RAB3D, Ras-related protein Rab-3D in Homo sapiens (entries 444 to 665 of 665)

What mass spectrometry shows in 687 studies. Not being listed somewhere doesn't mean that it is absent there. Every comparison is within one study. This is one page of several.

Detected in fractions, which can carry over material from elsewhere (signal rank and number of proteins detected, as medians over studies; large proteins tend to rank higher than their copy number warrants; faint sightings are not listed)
• NBL-S cells, plasma membrane | #330 of 4800 (1 study)
• HPDE6-C7 cells, cell-derived extracellular matrix | #120 of 570 (1 study)
• gastric mucus, mucus | #160 of 970 (1 study)
• middle frontal gyrus, membranes | #220 of 1700 (1 study)
• N/TERT keratinocytes, cell surface | #300 of 2800 (1 study)
• NCCIT cells, membranes | #330 of 3400 (1 study)
• A549 cells, late endosomes (Homo sapiens with Influenza A virus) | #550 of 7200 (1 study)
• neuroblastoma xenograft, plasma membrane | #480 of 4300 (1 study)
• HEK293T cells, lysosomes | #380 of 2600 (1 study)
• frontal cortex, sarkosyl-insoluble fraction | #340 of 2100 (1 study)
• HEK293T cells, SEC61b-positive ER membrane vesicles | #320 of 1700 (1 study)
• NB-EBC1 cells, plasma membrane | #590 of 5000 (1 study)
• bronchial epithelial cells, mucus | #540 of 4000 (1 study)
• SK-BR-3 cells, membranes | #430 of 2500 (1 study)
• nasal epithelial cells, mucus | #550 of 4000 (1 study)
• MCF7 cells, membrane and organelle fraction | #380 of 1800 (1 study)
• brain microvessels, microvessels | #390 of 1600 (1 study)
• PC-3 cells, membranes | #660 of 4600 (1 study)
• IMR-90 cells, soluble fraction | #830 of 7100 (1 study)
• P493-6 cells, membranes | #520 of 2700 (1 study)
• PC-3 cells, extracellular vesicles | #610 of 3600 (1 study)
• A549 cells, early endosomes (Homo sapiens with Influenza A virus) | #880 of 7400 (1 study)
• amniotic fluid, extracellular vesicles | #600 of 3400 (1 study)
• lung adenocarcinoma cell lines, membranes | #510 of 2200 (1 study)
• brain, extracellular vesicles | #540 of 2400 (2 studies, 95 to 980)
• NGP cells, plasma membrane | #820 of 5500 (1 study)
• umbilical vein endothelial cells, mitochondria (Homo sapiens with Acinetobacter baumannii) | #570 of 2600 (1 study)
• IMR-5 cells, plasma membrane | #780 of 4500 (1 study)
• MRC-5 cells, membranes | #620 of 2800 (1 study)
• SH-SY5Y cells, mitochondria | #640 of 3000 (1 study)
• BEAS-2B cells, cytoplasm | #730 of 3800 (1 study)
• fibroblasts, mitochondria-enriched membranes | #660 of 3100 (1 study)
• myoblasts, membranes | #650 of 3000 (1 study)
• umbilical vein endothelial cells, mitochondria | #670 of 2900 (1 study)
• cerebral cortex, microvessels | #1000 of 6100 (1 study)
• induced pluripotent stem cells, mitochondria-enriched membranes | #780 of 3300 (1 study)
• SK-N-BE(2)-C cells, plasma membrane | #960 of 4900 (1 study)
• SH-SY5Y cells, plasma membrane | #940 of 4600 (1 study)
• NLF cells, plasma membrane | #940 of 4300 (1 study)
• cerebral cortex, synaptoneurosomes | #1100 of 5400 (1 study)
• LNCaP cells, extracellular vesicles | #1100 of 3800 (1 study)
• HEK293T cells, microsomes | #1400 of 6400 (1 study)
• SK-N-AS cells, plasma membrane | #1200 of 4400 (1 study)

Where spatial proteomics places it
• endoplasmic reticulum (UniProt gives cell membrane) | HEK293 cells, THP-1 cells, A549 cells

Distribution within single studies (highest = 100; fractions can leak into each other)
• ovary cancer cell lines 100, prostate cancer cell lines 91, endometrium cancer cell lines 84, breast cancer cell lines 80, down to haematopoietic and lymphoid cancer cell lines 36
• LCC2 cells 100, SK-BR-3 cells 90, MCF7 cells 73, HCC1954 cells 72, down to HCC1187 cells 24
• HCC1419 cells 100, MCF7 cells 46, HCC38 cells 34, HCC1143 cells 28, down to SUM149PT cells 19
• MDA-MB-453 cells 100, SUM185PE cells 94, MDA-MB-468 cells 91, HCC2157 cells 84, down to MDA-MB-231 cells 35
• induced pluripotent stem cells 100, embryoid bodies 86, foreskin fibroblasts 47
• Mono-Mac-6 cells 100, MM1 cells 86, MV4-11 cells 73, EOL-1 cells 73, down to SET-2 cells 8
• RPMI-8402 cells 100, DND-41 cells 45, BE-13 cells 45, COG-LL-355h cells 43, down to COG-LL-394h cells 4
• TT cells 100, KYSE-270 cells 63, COR-L24 cells 55, SU.86.86 cells 27
• SK-BR-3 cells membranes 100, PNT2 cells membranes 24, Caco-2 cells membranes 23
• CAL-33 cells 100, SK-N-AS cells 52, Jurkat cells 47, HEK293T cells 42
• vertebra 100, pelvis 66, skull 48
• SNU-387 cells 100, PLC/PRF/5 cells 95, PH5CH hepatocytes 82, Hep3B cells 79, down to HepG2 cells 30
• MCF7 cells 100, NCI-H2030 cells 44, A431 cells 15, NCI-H1975 cells 14, down to SK-MEL-147 cells 2
• PANC-1 cells 100, SW1990 cells 88, MIA PaCa-2 cells 41, AsPC-1 cells 23, down to HPAC cells 16
• PH5CM-LTb1 cells 100, PH5CH-LTm cells 95, SNU-387 cells 69, PLC/PRF/5 cells 66, down to HepG2 cells 21
• OVSAHO cells 100, CaOV3 cells 83, SK-OV-3 cells 41, NIH:OVCAR-3 cells 40, down to A2780 cells 20
• NOMO-1 cells 100, MOLM-16 cells 59, K562 cells 11
• fractions of HEK293T cells: REEP5-positive ER membrane vesicles 100, microsomes 20, whole 7
• fractions of HEK293T cells: SEC61b-positive ER membrane vesicles 100, microsomes 37, whole 20

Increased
• human 1BR3-hTERT immortalized fibroblasts; 6 Gy irradiation (48 h) vs untreated, in PBRM1 knockout cells: 1.6x (n=2)
• human 22Rv1 prostate cancer cells vs human RWPE-1 benign prostate epithelial cells; 22Rv1 prostate cancer cells vs benign RWPE-1 cells, both in MEM: 2.6x (n=3)
• human A549 lung adenocarcinoma cells; dexamethasone (1 µM, 48 h) vs untreated: 2.9x (n=4)
• human A673 Ewing sarcoma cells; 3D culture vs 2D adherent culture, control shGFP cells: 1.4x (n=3)
• extracellular vesicles isolated from human amniotic fluid; term vs second trimester gestation: 2.1x (n=6)
• ascending colon biopsies from pediatric patients; Crohn's disease affected area vs control: 2.5x (n=32)
• primary B cells isolated from human peripheral blood and cultured; EBV infection (14 days) vs uninfected: 1.5x (n=3)
• primary B cells isolated from human peripheral blood and cultured; EBV infection (28 days) vs uninfected: 1.8x (n=3)
• primary human brain microvascular endothelial cells; paraquat (100 µM, 24 h) vs untreated: quantified only in paraquat (n=3)
• human cerebral organoids derived from stem cells; day 70 vs day 0 of differentiation: 1.5x (n=4)
• human cerebral organoids derived from stem cells; day 120 vs day 0 of differentiation: 1.5x (n=4)
• goblet cells of human colon organoids grown in vitro vs stem cells of human colon organoids grown in vitro; goblet cells vs stem cells: 1.7x (n=3)
• 10-week cortical organoids differentiated from human induced pluripotent stem cells vs human induced pluripotent stem cells (UCLiOO017-A-1 line); cortical organoids (IDMA medium) vs undifferentiated iPSCs: 3.2x (n=3)
• 10-week cortical organoids differentiated from human induced pluripotent stem cells vs human induced pluripotent stem cells (UCLiOO017-A-1 line); cortical organoids (BrainPhys medium) vs undifferentiated iPSCs: 4.5x (n=3)
• human neural stem cells differentiated in culture for 14 days vs human neural stem cells in culture; 14 days of differentiation (PBS) vs undifferentiated: 2x (n=3)
• adipocytes differentiated in culture from stromal vascular fraction cells of human subcutaneous adipose tissue; rosiglitazone vs solvent control: 4.5x (n=7)
• patient-derived GNS166 glioma stem cells cultured as adherent neural stem cell cultures; 5 µM FRB44 vs untreated: 1.7x (n=4)
• patient-derived GNS166 glioma stem cells cultured as adherent neural stem cell cultures; 5 µM FRB56 vs untreated: 1.9x (n=4)
• human HEK293T cells; chronic heat stress 39 °C for 4 days vs 37 °C, wild type: 1.9x (n=3)
• human HepG2 cells; simvastatin (25 µM, 48 h) vs vehicle control: 2.2x (n=3, technical repeats)
• induced hepatocytes differentiated from human iPSCs in culture vs human induced pluripotent stem cells; induced hepatocytes vs iPSCs, both control: 2.5x (n=5)
• H9 human embryonic stem cells differentiating into induced neurons by NGN2 induction; day 1 vs day 0 of neuronal differentiation: 2x (n=2)
• H9 human embryonic stem cells differentiating into induced neurons by NGN2 induction; day 2 vs day 0 of neuronal differentiation: 2.8x (n=2)
• H9 human embryonic stem cells differentiating into induced neurons by NGN2 induction; day 4 vs day 0 of neuronal differentiation: 1.5x (n=2)
• H9 human embryonic stem cells differentiating into induced neurons by NGN2 induction; day 6 vs day 0 of neuronal differentiation: 1.6x (n=2); this study has 4 more such comparisons
• human iPSC-derived NGN2-induced glial-free excitatory neurons (igNeurons) differentiated from iPSCs; 9 days of differentiation vs undifferentiated iPSCs: 3.1x (n=3)
• human iPSC-derived NGN2-induced glial-free excitatory neurons (igNeurons) differentiated from iPSCs; day 40 neurons vs undifferentiated iPSCs: 1.6x (n=3)
• human iPSC-derived cells carrying doxycycline-inducible NGN2, cultured feeder-free; day 7 of neuronal induction vs undifferentiated iPSCs: 3.5x (n=3)
• human iPSC-derived cells carrying doxycycline-inducible NGN2, cultured feeder-free; day 14 of neuronal induction vs undifferentiated iPSCs: 5.8x (n=3)
• human induced pluripotent stem cells 201B7 vs human dermal fibroblasts HDF1388 in culture; iPSC 201B7 vs parental dermal fibroblasts: 4.7x (n=3)
• human NGN3-inducible iPSC-derived neurons (NGN3m line) differentiated in culture; day 1 vs day 0 of doxycycline-induced NGN3 differentiation: quantified only in Day 1 (n=3)
• human NGN3-inducible iPSC-derived neurons (NGN3m line) differentiated in culture; day 3 vs day 0 of doxycycline-induced NGN3 differentiation: quantified only in Day 3 (n=3)
• human NGN3-inducible iPSC-derived neurons (NGN3m line) differentiated in culture; day 5 vs day 0 of doxycycline-induced NGN3 differentiation: quantified only in Day 5 (n=3)
• human Ff-I01 iPSCs differentiated into hepatocyte-like cells in 2D culture; day 4 of differentiation vs day 0 iPSCs: 1.6x (n=2)
• human Ff-I01 iPSCs differentiated into hepatocyte-like cells in 2D culture; day 7 of differentiation vs day 0 iPSCs: 1.6x (n=3)
• human Ff-I01 iPSCs differentiated into hepatocyte-like cells in 2D culture; day 9 of differentiation vs day 0 iPSCs: 1.3x (n=3)
• human Ff-I01 iPSCs differentiated into hepatocyte-like cells in 2D culture; day 11 of differentiation vs day 0 iPSCs: 1.9x (n=3); this study has 3 more such comparisons
• lysosomes isolated by Lyso-IP from human K562 CRISPRi cells (total lysosomal extract); MYLIP knockdown vs non-targeting control: 1.5x (n=3)
• human K562 cells stably transduced with a lentiviral vector; LIN28A overexpression vs empty vector: 1.7x (n=3)
• human LNCaP prostate cancer cells vs human RWPE-1 benign prostate epithelial cells; LNCaP prostate cancer cells vs benign RWPE-1 cells, both in MEM: 6.4x (n=3)
• human LNCaP cells grown in charcoal-stripped serum medium; 10 nM R1881 vs ethanol vehicle: 3.5x (n=3)
• human LUHMES cells differentiated towards neurons in culture; day 15 of differentiation vs day 0, wild type: quantified only in WT day 15 (n=3)
• airway cells laser-microdissected from human lung tissue sections; fibrotic uninvolved airways vs non-fibrotic control airways: 1.9x (n=6)
• airway cells laser-microdissected from human lung tissue sections; fibrotic honeycomb airways vs non-fibrotic control airways: 5.2x (n=6)
• airway cells laser-microdissected from human lung tissue sections; fibrotic honeycomb airways vs fibrotic uninvolved airways: 2.8x (n=10)
• human MDA-MB-231 triple-negative breast cancer cells; cisplatin-resistant vs cisplatin-sensitive: 1.8x (n=3)
• human MDA-MB-231 breast cancer cells; CD44 siRNA knockdown vs control: 1.4x (n=3)
• human MDA-MB-231 breast cancer cells; palbociclib (7 days) vs DMSO, in serum-containing medium: 2x (n=2)
• extracellular vesicles secreted by human MOLM-14 acute myeloid leukemia cells; 100 nM crenolanib vs DMSO control: 1.8x (n=3)
• extracellular vesicles secreted by human MOLM-14 acute myeloid leukemia cells; 10 nM crenolanib plus 50 nM HPI-1 vs DMSO control: 1.7x (n=3)
• human OCI-Ly18 diffuse large B cell lymphoma cells; EZH2 inhibitor vs DMSO: 1.7x (n=4)
• human OMM2.5 uveal melanoma cells expressing Cas9 with a doxycycline-inducible CDS2 sgRNA; doxycycline-induced CDS2 knockout vs DMSO vehicle: 1.4x (n=3)
• human PaTu-8902 pancreatic cancer cells; 500 nM brequinar (7 days) vs DMSO: 1.4x (n=3)
• human PC3 prostate cancer cells vs human RWPE-1 benign prostate epithelial cells; PC3 prostate cancer cells vs benign RWPE-1 cells, both in MEM: 5.6x (n=3)
• human ReNcell neural stem cells differentiated into neurons; day 3 vs day 0 of neuronal induction, 2D culture: 2.4x (n=2)
• human ReNcell neural stem cells differentiated into neurons; day 8 vs day 0 of neuronal induction, 2D culture: 2.3x (n=2)
• human ReNcell neural stem cells differentiated into neurons; day 18 vs day 0 of neuronal induction, 2D culture: 2.3x (n=2)
• human ReNcell neural stem cells differentiated into neurons; day 18 vs day 0 of neuronal induction, 3D culture: 1.3x (n=2)
• primary human retinal endothelial cells; miR-143 mimic vs scrambled control miRNA: 1.7x (n=4)
• human RWPE-1 benign prostate epithelial cells; KSFM vs MEM culture medium in RWPE-1 cells: 1.6x (n=3)
• human SEM B-cell acute lymphoblastic leukemia cells carrying an auxin-inducible degron on CTCF; CTCF degradation by IAA (48 h) vs untreated: 1.3x (n=3)
• human SH-SY5Y neuroblastoma cells; differentiated vs undifferentiated, wild type: 1.6x (n=3)
• human SH-SY5Y neuroblastoma cells; retinoic acid in 10% FBS for 6 days vs undifferentiated: 1.9x (n=3)
• human SH-SY5Y neuroblastoma cells; retinoic acid then retinoic acid plus TPA in 10% FBS for 6 days vs undifferentiated: 1.9x (n=3)
• human SH-SY5Y neuroblastoma cells; retinoic acid in 3% FBS for 6 days vs undifferentiated: 3x (n=3)
• full-thickness skin biopsies from leg wounds of healthy older adults; 2 days after wounding vs 1 day after wounding: 2.2x (n=14)
• full-thickness skin biopsies from leg wounds of healthy older adults; 7 days after wounding vs 1 day after wounding: 1.8x (n=14)
• sonicate fluid from arthroplasty components removed at revision surgery from people; periprosthetic joint infection vs non-infectious arthroplasty failure: 4.5x (n=24)
• human SW1222 colorectal cancer cells; hypoxia vs normoxia, both at pH 7.4: 1.5x (n=3)
• human VCaP prostate cancer cells after 2 days in hormone-deprived medium; 1 nM R1881 for 28 h vs DMSO: 1.5x (n=3)
• human WaGa Merkel cell carcinoma cells; TA shRNA knockdown vs no knockdown, both with doxycycline for 9 days: 1.9x (n=3)
• human WaGa Merkel cell carcinoma cells; TA shRNA knockdown vs wild type (10 days): 1.8x (n=3)

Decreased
• human A1847 ovarian cancer cells; dBET6-resistant vs parental: 1.6x (n=4)
• human A1847 ovarian cancer cells; thalidomide-degrader-resistant vs parental: 1.6x (n=4)
• human A375 melanoma cells; CR-1-31-B (10 nM, 36 h) vs DMSO: 1.7x (n=4)
• human BT-549 breast cancer cells vs human MCF-10A breast epithelial cells; BT-549 triple-negative breast cancer cells vs non-tumorigenic MCF-10A cells: 1.6x (n=9)
• human Calu-3 lung adenocarcinoma cells; ancestral SARS-CoV-2 (7 days) vs not infected: 1.3x (n=3)
• brain microvessels isolated from post-mortem human cortex; development group (neonates and infants) vs children and adults: 3x (n=10)
• choroid plexus organoids grown from a human stem cell line; 1% O2 for 24 h then 24 h normoxia vs healthy normoxia: 2.1x (n=9)
• colon tissue of patients with metastatic colorectal cancer; primary colorectal carcinoma vs normal adjacent mucosa: 4x (n=4)
• colorectal carcinoma tissue vs colorectal adenoma tissue; colorectal cancer vs adenoma: 1.6x (n=30)
• human blood-derived endothelial colony forming cells expanded in culture; biallelic MADD mutations vs healthy controls: 1.8x (n=3)
• human EW-7 Ewing sarcoma cells with doxycycline-inducible EWSR1-FLI1 shRNA; doxycycline-induced EWSR1-FLI1 knockdown vs untreated: 1.7x (n=3)
• human HCC827 lung adenocarcinoma cells; gefitinib-resistant HCC827/GR vs parental HCC827: 1.6x (n=3)
• human HEK293 wild-type cells; hypoxia (1% O2, 1 week) vs normoxia (21% O2): 2x (n=3)
• human HEK cells with inducible His-tagged SPG7; doxycycline-induced SPG7 E409Q vs uninduced (DMSO): 1.7x (n=5)
• hepatic progenitor cells (day 9 of differentiation) derived from human embryonic stem cells; HNF4A DNA-binding domain deletion vs wild type, at day 9: 2.7x (n=4)
• immature hepatocytes (day 16 of differentiation) derived from human embryonic stem cells; HNF4A DNA-binding domain deletion vs wild type, at day 16: 1.8x (n=4)
• human HT-29 colorectal adenocarcinoma cells; 25 µM mitragynine (24 h) vs DMSO vehicle: 2x (n=5)
• human HT-29 colorectal adenocarcinoma cells; 50 µM mitragynine (24 h) vs DMSO vehicle: 1.5x (n=5)
• human KOLF2.1J iPSCs differentiated into neurons in culture; day 7 of neuronal differentiation vs undifferentiated iPSCs: quantified only in day 0 (n=5)
• human KOLF2.1J iPSCs differentiated into neurons in culture; day 10 of neuronal differentiation vs undifferentiated iPSCs: quantified only in day 0 (n=5)
• human KOLF2.1J iPSCs differentiated into neurons in culture; day 14 of neuronal differentiation vs undifferentiated iPSCs: quantified only in day 0 (n=5)
• human jejunal enteroids derived from adult stem cells; apical-out suspension culture vs Matrigel culture, both in differentiation medium for 6 days: 3.2x (n=4)
• human K029A melanoma cells; chronic BRAF-inhibitor resistant vs parental, both DMSO-treated: 1.6x (n=3)
• fresh-frozen tumour tissue from patients with liver or bile duct cancers; hepatocellular carcinoma vs intrahepatic cholangiocarcinoma on normal liver: 2.7x (n=6)
• membrane proteins from human lung adenocarcinoma cell lines; CL1-5 cell line vs CL1-0 cell line: 2.3x (n=3)
• human LX-2 hepatic stellate cell line lysates; TGF-β1 vs untreated: 1.5x (n=6)
• monocyte-derived myeloid cells from healthy human blood donors vs monocytes from healthy human blood donors; M1 macrophages vs monocytes: 5.5x (n=3)
• monocyte-derived myeloid cells from healthy human blood donors vs monocytes from healthy human blood donors; M2 macrophages vs monocytes: 8.1x (n=3)
• human MDA-MB-231 triple-negative breast cancer cells; TR-57 (150 nM, 48 h) vs DMSO vehicle: 1.5x (n=11)
• human MDA-MB-231 breast cancer cells vs human MCF-10A breast epithelial cells; MDA-MB-231 triple-negative breast cancer cells vs non-tumorigenic MCF-10A cells: 1.6x (n=9)
• human NCI-H1944 lung adenocarcinoma cells; IFN-γ (24 h) vs no IFN-γ, both with PTP4A1 siRNA: 1.4x (n=3)
• human NCI-H1944 lung adenocarcinoma cells; IFN-γ (48 h) vs no IFN-γ, both with PTP4A1 siRNA: 1.7x (n=3)
• formalin-fixed paraffin-embedded pancreas tissue from people; pancreatoblastoma vs normal: 3.8x (n=9)
• formalin-fixed paraffin-embedded pancreas tissue from people; pancreatic ductal adenocarcinoma vs normal: 3.8x (n=9)
• formalin-fixed paraffin-embedded pancreas tissue from people; pancreatoblastoma vs acinar cell carcinoma: 2.7x (n=10)
• human PSN1 pancreatic cancer cells; JNJ-64619178 plus indisulam (96 h) vs DMSO: 1.9x (n=8)
• skin tape strips from adults with moderate-to-severe atopic dermatitis, abrocitinib arm; abrocitinib 4 weeks vs before treatment, lesional skin: 1.6x (n=11)
• human SK-N-BE2 neuroblastoma cells; VZV infection (30 h) vs uninfected: 1.5x (n=4)
• human SKOV3-IP1 ovarian cancer cells; 500 nM decitabine vs untreated: 2.1x (n=3)
• human pluripotent stem cells differentiating into cerebral organoids; 4 days vs 0 min of differentiation: 1.6x (n=4)
• human pluripotent stem cells differentiating into cerebral organoids; 8 days vs 0 min of differentiation: 1.5x (n=4)
• human SU-DHL-6 diffuse large B cell lymphoma cells; DOT1L inhibitor plus EZH2 inhibitor vs DMSO: 1.9x (n=4)
• human SUM159 breast cancer cells; MZ1-resistant vs parental: 6.9x (n=4)
• human SW620 colorectal adenocarcinoma cells vs human SW480 colorectal adenocarcinoma cells; SW620 vs SW480 cells: 2.1x (n=3)
• laser-microdissected grey matter of temporal cortex from human post-mortem brain; semantic dementia vs non-demented controls: 1.5x (n=22)
• PMA-differentiated human THP-1 macrophages vs human THP-1 cells; PMA-differentiated M0 macrophages vs undifferentiated THP-1 monocytes: 2.8x (n=3)

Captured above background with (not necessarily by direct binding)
• anti-FLAG pull-downs from human HaCaT keratinocytes expressing FLAG-tagged dengue virus envelope protein; wild-type envelope pull-down vs control pull-down: 4.5x (n=3)
• anti-FLAG pull-downs from human HaCaT keratinocytes expressing FLAG-tagged dengue virus envelope protein; E273T envelope pull-down vs control pull-down: 6.6x (n=3)
• anti-FLAG pull-downs from human Huh7 cells expressing FLAG-tagged dengue virus envelope protein; wild-type envelope pull-down vs control pull-down: 11x (n=3)
• StcE E447D mucin pull-downs from human OVCAR-3 ovarian cancer cell lysate vs human OVCAR-3 ovarian cancer cell lysate; StcE E447D pull-down vs unenriched lysate: 23x (n=3)
• anti-GFP pull-downs from human U2OS cells; GFP-VPS4a pull-down vs GFP control pull-down: 13x (n=3)
• streptavidin pull-downs of biotinylated proteins from human umbilical vein endothelial cells (HUVEC); Rab27a-APEX2 pull-down vs NES-APEX2 pull-down: 11x (n=3)
• streptavidin pull-downs of biotinylated proteins from human umbilical vein endothelial cells (HUVEC); Rab3b-APEX2 pull-down vs NES-APEX2 pull-down: 17x (n=3)

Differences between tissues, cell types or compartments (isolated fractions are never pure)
• Homo sapiens A549 cells; late vs early endosomes, infected without amphotericin B: 2x higher (n=3)
• archival FFPE triple-negative breast cancer tissue, laser-microdissected cellular neighborhoods; immune-enriched vs tumor-enriched cellular neighborhood: 1.8x higher (n=4)
• Homo sapiens CD4+ T cells; membrane/organelle fraction vs cytosol, resting cells: 3.8x higher (n=3)
• cortical brain tissue of healthy adult humans; isolated cerebral vessels vs bulk cortical tissue: 3.2x higher (n=4)
• Homo sapiens; cultured fibroblasts vs cultured keratinocytes: 3.6x lower (n=5)
• laser-microdissected epithelial cells from human fallopian tube lesions and high-grade serous carcinoma; FOXJ1-positive vs FOXJ1-negative epithelium: 2.2x lower (n=25)
• laser-capture microdissected formalin-fixed lung tissue from humans; fibroblastic foci vs IPF alveoli: 2.4x lower (n=12)
• Homo sapiens; fibroblasts vs iPSCs: 2.1x lower (n=3)
• Homo sapiens; immortalized HCMEC/D3 cells vs primary HBMVEC: 1.6x lower (n=3)
• human HEK293T cells expressing cleavable epitope-tagged REEP5; microsomes vs cell lysate: 2.2x higher (n=3)
• human HEK293T cells expressing cleavable epitope-tagged SEC61b; microsomes vs cell lysate: 1.8x higher (n=3)
• Homo sapiens; HepG2 cells vs PH5CH hepatocytes: 2.5x lower (n=3)
• Homo sapiens; HLE cells vs PH5CH hepatocytes: 1.7x lower (n=3)
• Homo sapiens; HT-29 cells vs iPSCs: 1.4x higher (n=3)
• Homo sapiens; HUVECs vs iPSCs: 2.1x higher (n=3)
• Homo sapiens; hiPS cells vs HEK293 cells, both carrying inducible KRAB-dCas9: 23x higher (n=3)
• Homo sapiens iPSC-derived cortical neurons; neurites vs somata, wild-type ZNF804A: 4.6x higher (n=5)
• extracellular vesicles from conditioned medium of human Jurkat cells; 100,000 g pellet vs 10,000 g pellet: 2.9x higher (n=3)
• Homo sapiens; KURAMOCHI vs OVSAHO cells: 3.3x lower (n=6)
• Homo sapiens; KURAMOCHI vs CAOV3 cells: 2.7x lower (n=6)
• Homo sapiens; low-density vs normal-density neutrophils, both from G-CSF-treated donors: 2.2x lower (n=6)
• Homo sapiens; low-density vs normal-density neutrophils, both after surgery: 2.5x lower (n=4)
• Homo sapiens; MCF-7 vs HEK293 cells: 2.3x higher (n=3)
• Homo sapiens; monocytes vs CD8+ T cells: quantified only in Monocytes (n=4)
• Homo sapiens; hSYN1::dTomato+ neurons vs SOX2::EGFP+ progenitors at day 40: 1.6x higher (n=3)
• Homo sapiens; hSYN1::dTomato+ neurons vs SOX2::EGFP+ progenitors at day 60: 1.4x higher (n=3)
• Homo sapiens; hSYN1::dTomato+ neurons vs SOX2::EGFP+ progenitors at day 90: 1.4x higher (n=3)
• Homo sapiens; hSYN1::dTomato+ neurons vs SOX2::EGFP+ progenitors at day 120: 1.6x higher (n=3)
• Homo sapiens; stroma vs tumor epithelium: 5.8x lower (n=15)
• Homo sapiens; PC3 vs 22RV1 cells, both vehicle controls in full medium: 3.1x higher (n=2)
• Homo sapiens; skull vs vertebra: 1.7x lower (n=15)
• Homo sapiens trophectoderm stem cells; extracellular vesicles vs whole cell lysate: 2x higher (n=6)
• laser-microdissected formalin-fixed post-mortem human brain tissue; white matter vs cortex in control brain: 26x lower (n=3)

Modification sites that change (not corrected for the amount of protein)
• S3 phosphorylation (O95716): human PANC-1 pancreatic carcinoma cells; vvDD-IL2 vaccinia virus infection vs mock: 1.4x higher (n=4)